# Os09g0542000, Os09g0542000 protein, Oryza sativa

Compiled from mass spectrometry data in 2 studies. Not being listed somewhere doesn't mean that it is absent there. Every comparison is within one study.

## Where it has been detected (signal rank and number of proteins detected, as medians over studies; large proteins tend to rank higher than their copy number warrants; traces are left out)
  shoot (Oryza sativa with Rhizoctonia solani) | no. 2500 of 4300 (1 study)
  shoot | no. 2700 of 4300 (1 study)
  seedling | no. 2900 of 4200 (1 study)